Title: Tb927.10.2770 eukaryotic translation initiation factor 5, putative in Trypanosoma brucei

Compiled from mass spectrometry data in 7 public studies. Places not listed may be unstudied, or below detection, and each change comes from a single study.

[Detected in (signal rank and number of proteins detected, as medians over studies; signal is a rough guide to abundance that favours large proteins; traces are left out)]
  bloodstream form [rank 500 of 3900 (1 study)]
  cultured cells [rank 600 of 3600 (3 studies, 470 to 640)]

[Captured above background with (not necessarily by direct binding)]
  PABP1-TurboID pull-down vs untagged wild-type control [streptavidin pull-downs of biotinylated proteins from Trypanosoma brucei bloodstream-form cells]: quantified only in PABP1 bait (n=3)
  TbVPS23 pull-down vs untagged control pull-down [anti-GFP pull-downs from cryomilled Trypanosoma brucei cells]: 2.6× (n=2)
  ALPH1-TurboID (endogenous) vs parental cells without TurboID [streptavidin pull-downs from procyclic Trypanosoma brucei cells]: quantified only in ALPH1 endogenous (n=2)
  CMGC kinase-TurboID vs parental cells without TurboID [streptavidin pull-downs from procyclic Trypanosoma brucei cells]: quantified only in CMGC kinase bait (n=3)